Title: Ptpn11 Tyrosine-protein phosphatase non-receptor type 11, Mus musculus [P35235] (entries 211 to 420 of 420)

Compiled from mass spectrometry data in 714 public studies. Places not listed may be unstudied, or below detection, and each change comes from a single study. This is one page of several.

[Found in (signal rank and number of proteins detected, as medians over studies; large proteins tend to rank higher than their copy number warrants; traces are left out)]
- blood plasma — #1200 of 2400 (1 study)
- tail tendon — #1200 of 2300 (1 study)
- tibialis anterior muscle — #1200 of 2300 (2 studies, 770 to 1600)
- medial forebrain bundle — #960 of 1500 (1 study)
- hippocampal CA pyramidal cell layer — #1500 of 3800 (1 study)
- muscle stem cells — #1900 of 5900 (2 studies, 1700 to 2200)
- dentate gyrus granule cell layer — #1600 of 3700 (1 study)
- bone marrow-derived macrophages — #2000 of 6100 (9 studies, middle half 1500 to 2400)
- glomerular endothelial cells — #1600 of 4000 (1 study)
- intestinal crypts — #1600 of 4100 (1 study)
- lymph node fibroblastic reticular cells — #1400 of 2800 (1 study)
- splenic CD4+ T cells — #1100 of 1700 (1 study)
- medial prefrontal cortex — #1300 of 2400 (1 study)
- lung adenocarcinoma cells — #2000 of 5500 (1 study)
- colon — #1600 of 3700 (10 studies, middle half 1300 to 1800)
- flexor digitorum brevis muscle — #1100 of 1700 (1 study)
- pancreatic cancer organoids — #1900 of 5100 (1 study)
- CD8+ T cells — #2200 of 6700 (12 studies, middle half 1500 to 2800)
- C2C12 myoblasts — #1100 of 1700 (1 study)
- liver — #1900 of 5200 (68 studies, middle half 1500 to 2300)
- Hoxb8-derived macrophages — #1900 of 5100 (2 studies, 1700 to 2100)
- neural stem cells — #1600 of 3600 (4 studies, 740 to 2000)
- kidney — #2000 of 5700 (21 studies, middle half 1500 to 2600)
- RAW264.7 cells — #2000 of 5300 (3 studies, 1500 to 2000)
- γδT17 cells — #2100 of 6100 (1 study)
- pancreas — #2400 of 7400 (2 studies, 2300 to 2500)
- CT26 cells — #1300 of 2100 (1 study)
- Purkinje cells — #1400 of 2600 (1 study)
- intestine — #2500 of 7600 (3 studies, 1600 to 2700)
- induced regulatory T cells — #1700 of 3800 (1 study)
- Paneth cells (Mus musculus with Salmonella enterica) — #1900 of 4600 (1 study)
- colon epithelium (Mus musculus with Citrobacter rodentium) — #2300 of 6300 (1 study)
- sperm — #1900 of 4600 (2 studies, 1500 to 2300)
- marginal zone B cells — #2000 of 4900 (1 study)
- splenic marginal zone B cells — #2000 of 4900 (1 study)
- colon epithelial cells — #2200 of 5800 (4 studies, 1000 to 2600)
- Paneth cells — #2000 of 4600 (1 study)
- saliva — #1500 of 2700 (1 study)
- kidney tubules — #2300 of 6100 (2 studies, 2000 to 2500)
- paw skin — #2400 of 6900 (2 studies, 1900 to 3000)
- hepatoma cells — #2800 of 8600 (1 study)
- Pfa1 cells — #1900 of 4100 (1 study)
- small intestine — #2300 of 6000 (2 studies, 2300 to 2400)
- mast cells — #2400 of 6600 (1 study)
- peritoneal macrophages — #2500 of 6800 (1 study)
- immortalized bone marrow-derived macrophages — #2100 of 4800 (4 studies, 2000 to 2300)
- tendon — #1500 of 2300 (1 study)
- cortical GFP-negative cells — #1900 of 3900 (2 studies, 1800 to 2100)
- AML12 cells — #2000 of 4100 (3 studies, 1300 to 2100)
- bone marrow-derived dendritic cells — #1800 of 3200 (1 study)
- BMA3.1A7 cells — #2300 of 5500 (1 study)
- cytotoxic T cells — #2500 of 6600 (5 studies, 2200 to 3200)
- skin — #1600 of 2700 (3 studies, 1200 to 1900)
- aortic root — #1600 of 2400 (1 study)
- prostate — #1800 of 3100 (2 studies, 1700 to 1800)
- gastruloids — #2300 of 5000 (1 study)
- forepaw — #1900 of 3500 (1 study)
- alveolar macrophages — #2100 of 4000 (1 study)
- sublingual gland — #2000 of 3900 (1 study)
- submandibular gland — #2100 of 3900 (1 study)
- macrophages — #2500 of 5500 (2 studies)
- Hoxb8-derived neutrophils — #2100 of 3900 (1 study)
- bone marrow pro/pre-B cells — #2200 of 4200 (1 study)
- T-cell blasts — #2200 of 4100 (1 study)
- granulosa cells — #2000 of 3200 (1 study)
- distal colon — #2700 of 6000 (1 study)
- splenic red pulp macrophages — #2800 of 6400 (1 study)
- proximal colon — #2700 of 5900 (1 study)
- Hoxb8 progenitor cells — #2500 of 4800 (1 study)
- cerebrospinal fluid — #1900 of 2800 (1 study)
- back skin — #2200 of 3600 (1 study)
- liver endothelial cells — #2400 of 4100 (1 study)
- ileum — #2900 of 6100 (1 study)
- BV-2 cells — #3000 of 6200 (3 studies, 2900 to 3400)
- embryonic stem cells — #2800 of 5300 (19 studies, middle half 2500 to 3000)
- J774A.1 cells — #2900 of 5900 (1 study)
- hematopoietic progenitor cells — #3100 of 6600 (1 study)
- intestinal epithelial cells — #3400 of 7300 (1 study)
- intestinal organoids — #3100 of 5300 (2 studies, 2300 to 3900)
- pluripotent stem cells — #3600 of 7000 (1 study)
- small intestine epithelium — #2900 of 4200 (2 studies, 2500 to 3200)
- round spermatids — #4000 of 7000 (1 study)
- CGR8 cells — #3800 of 6000 (1 study)

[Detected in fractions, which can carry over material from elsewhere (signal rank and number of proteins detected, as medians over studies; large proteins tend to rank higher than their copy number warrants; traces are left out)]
- B16-F1 cells, extracellular vesicles — #280 of 1500 (1 study)
- cerebral cortex, synaptoneurosomes — #690 of 8600 (1 study)
- heart left ventricle, soluble fraction — #480 of 3800 (1 study)
- MIN6 cells, culture medium — #260 of 1100 (1 study)
- gastrocnemius muscle, soluble fraction — #560 of 4300 (1 study)
- B16-F10 cells, extracellular vesicles — #340 of 1500 (1 study)
- B16-F1R2 cells, extracellular vesicles — #340 of 1500 (1 study)
- heart, membranes — #650 of 4900 (1 study)
- lung, nuclear extract — #800 of 7400 (1 study)
- hippocampus, cytosol — #840 of 7800 (1 study)
- brain, synaptic vesicles — #590 of 3100 (1 study)
- liver, post-nuclear supernatant — #660 of 3800 (1 study)
- heart, decellularized extracellular matrix — #560 of 2600 (1 study)
- cerebral cortex, cytosol — #990 of 8200 (1 study)
- brain microvessels, microvascular fragments — #1100 of 9100 (1 study)
- brain, synaptoneurosomes — #790 of 4300 (1 study)
- brain endothelial cells, culture medium — #580 of 2000 (1 study)
- cerebral cortex, synaptosomes — #1100 of 6400 (2 studies, 970 to 1200)
- astrocytes, culture medium — #800 of 3400 (1 study)
- bone marrow neutrophils, neutrophil extracellular traps (Mus musculus with SFTS virus) — #910 of 4200 (1 study)
- primary myoblasts, cytoplasm — #890 of 3800 (1 study)
- lung, extracellular vesicles — #750 of 2600 (1 study)
- bone marrow, cytoplasm — #1200 of 7300 (1 study)
- C2C12 cells, cytoplasm — #1200 of 6900 (1 study)
- pancreatic cancer cells, culture medium — #790 of 2800 (1 study)
- inferior colliculus, synaptosome-enriched P2 fraction — #1100 of 4700 (1 study)
- small intestinal epithelial cells, cytosol — #1100 of 4900 (1 study)
- bone marrow neutrophils, neutrophil extracellular traps — #1100 of 4600 (1 study)
- mesothelial cells, cytosol — #1000 of 4200 (1 study)
- hippocampus, synaptosomes — #1100 of 5000 (3 studies, 950 to 1300)
- brain endothelial cells, extracellular vesicles — #1200 of 4900 (1 study)
- MH-S cells, extracellular vesicles — #1100 of 4300 (1 study)
- spinal cord, insoluble fraction — #1100 of 3800 (1 study)
- gonadal white adipocytes, culture medium — #1400 of 6900 (1 study)
- brain, membranes — #1100 of 4300 (2 studies, 960 to 1300)
- cortical neuron neurites, neurites — #1200 of 4500 (1 study)
- brain and spinal cord, myelin — #1300 of 4400 (1 study)
- striatum, synaptosomes — #1700 of 7800 (1 study)
- liver, cytoplasm — #1600 of 6600 (1 study)
- cortical neuron soma, soma — #1700 of 5800 (1 study)
- kidney, nuclear extract — #1900 of 7200 (1 study)
- liver, nuclear extract — #1900 of 6500 (1 study)
- bone marrow, membranes — #2500 of 8900 (1 study)

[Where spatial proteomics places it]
- cytoplasm — liver

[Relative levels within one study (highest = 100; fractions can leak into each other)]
- podocytes 100, mesangial cells 78, glomerular endothelial cells 46
- brain 100, liver 48, kidney 44
- lung 100, thymus 50, spleen 43, kidney 1
- 4-cell embryo 100, late 2-cell embryo 91, late 1-cell embryo 90, MII oocytes 88, down to blastocyst 40
- brain 100, kidney 50, liver 49
- heart 100, brain 94, gonadal adipose tissue 71, bone marrow 70, down to small intestine 29
- sciatic nerve 100, dorsal spinal cord 60, dorsal root ganglion 41, paw skin 18
- fractions of neural stem cells: cytosol 100, whole 58, nucleus 12

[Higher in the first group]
- EpCAM+ colonic epithelial cells sorted from distal colon of C57BL/6 mice; C. rodentium-attached vs non-attached cells, wild-type infection at 6 dpi: 1.7× (n=3)
- EpCAM+ colonic epithelial cells sorted from distal colon of C57BL/6 mice; C. rodentium-attached vs non-attached cells, CRM12 infection at 6 dpi: 1.5× (n=3)
- mouse embryonic stem cell-derived gastruloids; 120 h vs 0 h: 1.6× (n=3)
- kidney of adult mice; unilateral ureteral obstruction vs sham operation: 3.2× (n=5)
- whole lenses of postnatal day 30 C57BL/6J mice vs whole lenses of postnatal day 1 C57BL/6J mice; postnatal day 30 vs postnatal day 1, wild type: 1.4× (n=3)
- mouse lung tumor-derived cells expressing Eml4-Alk variant 3; lorlatinib vs DMSO: 2.3× (n=4)
- cultured primary mouse mast cells; IgE and IL-33 vs untreated: 1.5× (n=4)
- matrix vesicles isolated from extracellular matrix of MC3T3-E1 mouse osteoblast cultures; day 21 vs day 7 of osteogenic differentiation: 1.4× (n=3)
- SILAC heavy-labelled mouse MIN6 insulinoma cells; lean-mouse adipocyte EVs (SEC) vs vehicle: 1.8× (n=4)
- SILAC heavy-labelled mouse MIN6 insulinoma cells; lean-mouse adipocyte EVs (ultracentrifugation) vs vehicle: 1.8× (n=4)
- SILAC heavy-labelled mouse MIN6 insulinoma cells; obese-mouse adipocyte EVs (ultracentrifugation) vs vehicle: 1.7× (n=4)
- oocytes isolated from mouse ovaries; postnatal day 5 vs day 2: 1.5× (n=6)
- oocytes isolated from mouse ovaries; postnatal day 15 vs day 10: 1.9× (n=6)
- primary hepatocytes isolated from liver of adult male C57BL/6NTac mice and 2D-cultured vs liver of adult male C57BL/6NTac mice; 24 h 2D culture of primary hepatocytes vs whole liver: 1.9× (n=8)
- flow-sorted splenic CD4+ T cells from Plasmodium chabaudi-infected mice at day 6 of infection; activated (CD11a-positive) vs control (CD11a-negative) CD4+ T cells, in wild-type mice: 1.6× (n=3)
- testis of six-week-old male C57 mice; NHWD870 (4 mg/kg, 3 weeks) vs untreated: 1.3× (n=3)

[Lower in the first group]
- aorta arch of adult male Ldlr-/- mice; high-fat diet vs normal chow diet: 1.5× (n=5)
- primary B cells from mouse lymph nodes; activated vs naive: 1.6× (n=3)
- splenic CD23+ B cells from mice, purified and stimulated in vitro; TLR9 ligand added vs none, in wild-type B cells stimulated with anti-IgM and anti-CD40: 1.5× (n=4)
- splenic CD23+ B cells from mice, purified and stimulated in vitro; TLR9 ligand added vs none, in Rock1 knockout B cells stimulated with anti-IgM and anti-CD40: 1.3× (n=4)
- B cells purified from lymph nodes of adult C57BL/6 mice; anti-CD40 + IL-4 (40 h) vs naive: 1.7× (n=3)
- blastocysts from C57BL/6J female x PWK/PhJ male mice, cultured in vitro from 8-cell embryos vs full-grown oocytes of C57BL/6J female mice; blastocyst vs full-grown oocyte: 2.6× (n=2)
- EpCAM+ colonic epithelial cells sorted from distal colon of C57BL/6 mice; wild-type C. rodentium-attached cells (6 dpi) vs uninfected: 1.4× (n=3)
- EpCAM+ colonic epithelial cells sorted from distal colon of C57BL/6 mice; CRM12 C. rodentium-attached cells (6 dpi) vs uninfected: 1.4× (n=3)
- mouse embryonic fibroblasts and early iPSC colonies during reprogramming with Yamanaka factors; CYLD-deficient vs wild-type, day 3 of reprogramming: 1.7× (n=3)
- mouse embryonic fibroblasts and early iPSC colonies during reprogramming with Yamanaka factors; CYLD-deficient vs wild-type, day 4 of reprogramming: 2.4× (n=3)
- conditioned Opti-MEM medium (secretome) of doxycycline-induced Cas9 mouse embryonic fibroblasts; Dmxl1 and Dmxl2 double knockout vs control sgRNA: 2× (n=5)
- epididymal visceral white adipose tissue of mice; 8 weeks high-fat diet vs 8 weeks regular chow: 9.1× (n=5)
- epididymal visceral white adipose tissue of mice; 4 weeks high-fat diet then 4 weeks chow vs 8 weeks regular chow: 4.2× (n=5)
- gastrocnemius muscle of adult male mice; COX10 knockout vs wild type: 1.6× (n=3)
- medium conditioned for 24 h by gonadal white adipose tissue adipocytes from high-fat-diet-fed mice; medium from Atg7 knockout adipocytes vs medium from wild type adipocytes, both on high-fat diet: 1.6× (n=4)
- hearts of mice; AAV wild-type Rbm20 vs PBS, in wild-type mice: 1.3× (n=4)
- intestinal epithelial cells isolated from the colon of mice; wild-type Citrobacter rodentium infection vs uninfected: 1.6× (n=2)
- mouse embryonic fibroblast (MEF) cells; osmotic stress (sucrose 450 mosm/L, 24 h) vs control medium, both mock transfected: 1.8× (n=5)
- mouse embryonic fibroblast (MEF) cells; osmotic stress (sucrose 450 mosm/L, 24 h) vs control medium, both Bpgm knockdown: 1.5× (n=5)
- mouse NIH-3T3 fibroblasts; valinomycin vs vehicle: 1.9× (n=3)
- mouse NIH-3T3 fibroblasts; valinomycin with oleic acid vs valinomycin alone: quantified only in Valinomycin (n=3)

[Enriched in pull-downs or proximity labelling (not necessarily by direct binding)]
- anti-GFP pull-downs from mouse MIN6 cells expressing GFP-liprin-α1 vs anti-GFP pull-downs from mouse MIN6 cells expressing GFP; GFP-liprin-α1 pull-down vs GFP alone, basal glucose: quantified only in Liprin basal (n=3)
- anti-HA lysosome immunoprecipitates from mouse Neuro-2a neuroblastoma cells; TMEM192-3xHA anti-HA LysoIP vs untagged background, cells expressing human APOE3: 13× (n=3)
- streptavidin pull-downs from ventral midbrain of adult mice with APEX2 expressed in dopaminergic neurons; APEX2 labeling vs APEX2-negative control: 5.2× (n=4)

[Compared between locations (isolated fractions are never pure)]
- extracellular vesicles from mouse 4T1 breast cancer cells; MoVes vs small EVs: 1.5× lower (n=3)
- extracellular vesicles from mouse 4T1 breast cancer cells; MoVes vs large EVs: 2.3× lower (n=3)
- Mus musculus; brain capillary fraction vs whole brain lysate: 1.7× lower (n=4)
- Mus musculus; isolated brain endothelial cells vs full brain tissue: 1.7× lower (n=4)
- Mus musculus synaptic membranes; cerebellum vs hippocampus, males: 2.2× higher (n=4)
- Mus musculus; kidney vs brain: 2.3× lower (n=2)
- Mus musculus; kidney vs brain: 2.1× lower (n=2)
- heart tissue of mice; left atrium vs left ventricle: 1.7× lower (n=3)
- Mus musculus; liver vs brain: 2.1× lower (n=2)
- Mus musculus; lung vs kidney: 63× higher (n=3)
- Mus musculus nuclear extract; lung vs liver, ZT7: 4.2× higher (n=3)
- Mus musculus nuclear extract; lung vs liver, ZT10: 2.4× higher (n=3)
- Mus musculus; mesangial cells vs endothelial cells: 1.7× higher (n=5)
- mouse neural stem cells; nucleus vs whole cell input: 4.6× lower (n=4)
- mouse neural stem cells; nucleus vs cytosol: 8.3× lower (n=4)
- Mus musculus; podocytes vs endothelial cells: 2.2× higher (n=5)
- Mus musculus T-cell blasts; exosomes vs parental cell lysate: 7.2× higher (n=3)
- soleus muscle of mice, dissected into parts; tendon vs central muscle: 3.1× lower (n=4)
- soleus muscle of mice, dissected into parts; tendon vs muscle-tendon junction: 3.1× lower (n=4)

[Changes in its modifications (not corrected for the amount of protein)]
- Y279 phosphorylation (P35235): mouse NMuMG mammary epithelial cells stably expressing the indicated construct; full-length Fgfr2 overexpression vs GFP: quantified only in Fgfr2-FL (n=4)
- Y279 phosphorylation (P35235): mouse NMuMG mammary epithelial cells stably expressing the indicated construct; Fgfr2 lacking exon 18 vs full-length Fgfr2: 1.9× lower (n=4)
- Y542 phosphorylation (P35235): mouse Ba/F3 pro-B cells expressing JAK2; EPO vs untreated, wild-type JAK2: quantified only in WT EPO (n=4)
- Y542 phosphorylation (P35235): hippocampus of adult male C57BL/6N mice; pilocarpine-induced status epilepticus vs mock treatment, both 4 h after, diazepam given to both: 1.9× higher (n=4)
- Y542 phosphorylation (P35235): hippocampus of adult male C57BL/6N mice; pilocarpine-induced status epilepticus vs mock treatment, both 24 h after, diazepam given to both: 3× higher (n=4)
- Y547 phosphotyrosine (P35235): mouse NMuMG mammary epithelial cells stably expressing the indicated construct; Fgfr2 lacking exon 18 vs full-length Fgfr2: quantified only in Fgfr2-FL (n=3)
- Y580 phosphorylation (P35235): 3T3-L1 adipocytes differentiated in culture from fibroblasts; BCNU and auranofin (2 h) vs untreated, both stimulated with insulin: 1.9× higher (n=4)
- Y580 phosphorylation (P35235): liver of mice; partial hepatectomy vs control: 1.8× higher (n=7)
- Y580 phosphorylation (P35235): mouse NMuMG mammary epithelial cells stably expressing the indicated construct; Fgfr2 lacking exon 18 overexpression vs GFP: quantified only in Fgfr2-dE18 (n=4)
- Y580 phosphorylation (P35235): mouse NMuMG mammary epithelial cells stably expressing the indicated construct; Fgfr2 lacking exon 18 fused to Bicc1 vs full-length Fgfr2 fused to Bicc1: 1.7× higher (n=3)
- Y62 phosphorylation (P35235): mouse NMuMG mammary epithelial cells stably expressing the indicated construct; full-length Fgfr2 overexpression vs GFP: quantified only in Fgfr2-FL (n=4)
- Y62 phosphorylation (P35235): mouse NMuMG mammary epithelial cells stably expressing the indicated construct; Fgfr2 lacking exon 18 overexpression vs GFP: quantified only in Fgfr2-dE18 (n=4)
- Y62 phosphorylation (P35235): mouse NMuMG mammary epithelial cells stably expressing the indicated construct; Fgfr2 lacking exon 18 vs full-length Fgfr2: 1.9× higher (n=4)
- Y62 phosphorylation (P35235): mouse NMuMG mammary epithelial cells stably expressing the indicated construct; Fgfr2 lacking exon 18 fused to Bicc1 vs full-length Fgfr2 fused to Bicc1: 1.8× higher (n=3)
- Y66 phosphotyrosine (P35235): mouse NMuMG mammary epithelial cells stably expressing the indicated construct; Fgfr2 lacking exon 18 vs full-length Fgfr2: 2.2× lower (n=3)